**Trypanosoma cruzi Tc00.1047053507951.150 (Guanine deaminase)**

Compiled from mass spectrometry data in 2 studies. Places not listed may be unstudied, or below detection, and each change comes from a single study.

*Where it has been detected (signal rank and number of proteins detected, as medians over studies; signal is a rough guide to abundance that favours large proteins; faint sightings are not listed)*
• cultured cells; no. 790 of 1900 (1 study)
• amastigotes; no. 1500 of 4700 (1 study)
• epimastigotes; no. 5200 of 7500 (1 study)

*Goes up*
• amastigote vs epimastigote stage — Trypanosoma cruzi CL Brener parasites — 6.3-fold (n=8)